**Mus musculus Cldn9, Claudin-9**

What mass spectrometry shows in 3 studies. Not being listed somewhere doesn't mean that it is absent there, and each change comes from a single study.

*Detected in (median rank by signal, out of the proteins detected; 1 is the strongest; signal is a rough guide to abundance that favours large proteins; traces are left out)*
* olfactory bulb: no. 2600 of 5200 (2 studies, 900 to 4200)

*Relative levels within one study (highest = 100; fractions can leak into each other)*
* fractions of 4T1 cells: small extracellular vesicles 100, motile vesicles 27, 2800 g pellet 20, blebbisomes 19, down to large extracellular vesicles 6

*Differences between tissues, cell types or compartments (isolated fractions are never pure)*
* MoVes vs small EVs — extracellular vesicles from mouse 4T1 breast cancer cells — 3-fold lower (n=3)